# FLII, actin remodeling protein (Flii) in Rattus norvegicus

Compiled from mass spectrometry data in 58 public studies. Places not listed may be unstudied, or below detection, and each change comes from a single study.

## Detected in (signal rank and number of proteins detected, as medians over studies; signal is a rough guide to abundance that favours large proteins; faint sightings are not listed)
neurointermediate lobe of pituitary	rank 740 of 7400 (2 studies, 620 to 860)
cardiomyocytes	rank 550 of 4000 (3 studies, 300 to 1600)
cardiac fibroblasts	rank 510 of 2800 (1 study)
NR8383 cells	rank 860 of 6000 (1 study)
primitive heart tube	rank 1100 of 7100 (1 study)
frontal cortex	rank 1200 of 6700 (1 study)
Sertoli cells	rank 980 of 4400 (1 study)
prostate	rank 1000 of 3900 (1 study)
cardiomyocyte-neuron co-culture	rank 830 of 2500 (1 study)
PC12 cells	rank 1000 of 3600 (1 study)
INS-1E cells	rank 1800 of 10000 (1 study)
heart primordium	rank 1700 of 7200 (1 study)
lung	rank 2000 of 7600 (2 studies, 1900 to 2000)
thymus	rank 1400 of 3800 (1 study)
heart left ventricle	rank 1300 of 3400 (3 studies, 910 to 2200)
bone marrow mesenchymal stromal cells	rank 2000 of 7300 (1 study)
submandibular gland	rank 1600 of 4700 (1 study)
atrial cardiomyocytes	rank 1600 of 4400 (1 study)
astrocytes	rank 1500 of 3700 (1 study)
glomerulus	rank 2000 of 6200 (1 study)
biotube graft	rank 1000 of 1600 (1 study)
R28 cells	rank 1700 of 4200 (1 study)
oligodendrocyte precursor cells	rank 1600 of 3400 (1 study)
heart	rank 1900 of 4600 (5 studies, 790 to 2500)
spinal cord	rank 2300 of 6700 (2 studies, 2100 to 2500)
right atrium	rank 2200 of 5700 (1 study)
cortical neurons	rank 2100 of 4700 (1 study)
left atrium	rank 2300 of 5600 (1 study)
hippocampus	rank 2200 of 4800 (7 studies, 1700 to 4500)
spermatocytes	rank 2300 of 4300 (1 study)
nucleus accumbens	rank 2700 of 5900 (2 studies, 2100 to 3300)
medial amygdala	rank 2400 of 4500 (1 study)
liver	rank 2200 of 3900 (6 studies, 1100 to 2800)
INS-1 cells	rank 2500 of 5000 (1 study)
cerebellum molecular layer	rank 2600 of 5100 (1 study)
trigeminal ganglion	rank 2500 of 4800 (1 study)
skeletal muscle	rank 2200 of 3400 (1 study)
medial prefrontal cortex	rank 2600 of 4500 (1 study)
kidney	rank 3300 of 7300 (3 studies, 2900 to 3800)
right ventricle	rank 2900 of 5300 (1 study)
cerebellar white matter	rank 2900 of 4900 (1 study)
testis	rank 3100 of 5600 (1 study)
kidney tubules	rank 3300 of 5900 (1 study)
cultured neuronal cells	rank 3700 of 6300 (1 study)

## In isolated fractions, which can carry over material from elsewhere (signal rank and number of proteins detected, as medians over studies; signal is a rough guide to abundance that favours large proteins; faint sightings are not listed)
INS-1E cells, nucleus	rank 610 of 9300 (1 study)
INS-1E cells, cytoplasm	rank 1000 of 6800 (1 study)
L6 myoblasts, membranes	rank 1000 of 6200 (1 study)
frontal cortex, synaptosomes	rank 1300 of 6700 (1 study)
INS-1E cells, membranes	rank 1500 of 9300 (1 study)

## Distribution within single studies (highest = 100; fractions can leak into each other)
right atrium 100, left atrium 99, right ventricle 54, left ventricle 22
lung 100, skeletal muscle 70, testis 51, kidney 43
fractions of INS-1E cells: nucleus 100, cytoplasm 45, membranes 19, whole 17

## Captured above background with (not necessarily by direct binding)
PDE3A2-mCherry pull-down vs mCherry alone [RFP-Trap pull-downs from neonatal rat ventricular myocytes]: 2.1x (n=3)

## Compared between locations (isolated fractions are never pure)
defect callus with scaffold vs contralateral bone, diabetic rats, 21 days [femoral bone tissue of rats]: 1.6x lower (n=4)
cytoplasm vs total lysate [Rattus norvegicus INS-1E cells]: 1.8x higher (n=3)
nucleus vs total lysate [Rattus norvegicus INS-1E cells]: 5.5x higher (n=3)
tubules vs glomeruli, after ex vivo perifusion [Rattus norvegicus]: 4.2x lower (n=3)
left atrium vs left ventricle [heart tissue of rats]: 4.5x higher (n=3)
lung vs kidney [Rattus norvegicus]: 2.2x higher (n=4)
right atrium vs right ventricle [heart tissue of rats]: 1.9x higher (n=3)
leg muscle vs kidney [Rattus norvegicus]: 1.8x higher (n=4)